# LOC100284040 – Elongation factor Tu, Zea mays

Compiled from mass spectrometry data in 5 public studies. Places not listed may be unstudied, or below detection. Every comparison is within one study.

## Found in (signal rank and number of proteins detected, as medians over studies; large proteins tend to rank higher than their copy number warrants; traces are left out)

- leaf: no. 78 of 1500 (3 studies, 56 to 440)
- leaf (Zea mays with Bipolaris maydis): no. 470 of 680 (1 study)

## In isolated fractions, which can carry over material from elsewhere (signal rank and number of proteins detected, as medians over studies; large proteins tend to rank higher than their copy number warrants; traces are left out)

- leaf, depleted of abundant proteins: no. 260 of 2100 (1 study)

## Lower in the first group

- drought (10 days) vs well-watered, in inbred B73 — RuBisCO-depleted leaf extracts of maize inbred B73 — 2.4x (n=3)
- PEG osmotic stress vs control in tolerant line — leaves of popcorn maize seedlings of the osmotic-tolerant inbred line 1824-2 — 1.6x (n=3)
- PEG osmotic stress vs control in sensitive line — leaves of popcorn maize seedlings of the osmotic-sensitive inbred line 1877-3 — 2.5x (n=3)